**Bacillus subtilis ynbB Uncharacterized protein YnbB**

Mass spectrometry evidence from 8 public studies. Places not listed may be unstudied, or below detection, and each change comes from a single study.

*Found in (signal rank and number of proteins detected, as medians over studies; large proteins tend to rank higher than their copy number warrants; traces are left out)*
• cultured cells [no. 680 of 1700 (5 studies, 380 to 1200)]
• spores [no. 780 of 1800 (1 study)]
• spores and germinating cells [no. 830 of 1500 (1 study)]
• pellicle biofilm [no. 1200 of 2500 (1 study)]

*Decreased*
• Bacillus subtilis PY79 wild-type cells; 3% ethanol (60 min) vs untreated: 1.6x (n=3)
• Bacillus subtilis PY79 cells with clean deletion of rsbRA-rsbS and all other stressosome components; 3% ethanol (60 min) vs untreated, in stressosome deletion strain: 1.7x (n=3)
• Bacillus subtilis PY79 cells with stop codons in rsbRA and rsbS and deletion of other stressosome components; 3% ethanol (60 min) vs untreated, in rsbRA/rsbS stop-codon strain: 1.9x (n=3)
• Bacillus subtilis cultures grown in LB medium at 37 °C; 60 min at 54 °C vs before heat shock, ymcA deletion: 1.9x (n=3)
• Bacillus subtilis 168 cells grown in LB; transition phase vs late exponential phase, ymcA deletion: 2.2x (n=4)
• pellicle biofilm of Bacillus subtilis NCIB 3610; 20 h vs 8 h of biofilm growth: 2.3x (n=3)
• pellicle biofilm of Bacillus subtilis NCIB 3610; 32 h vs 8 h of biofilm growth: 2.5x (n=3)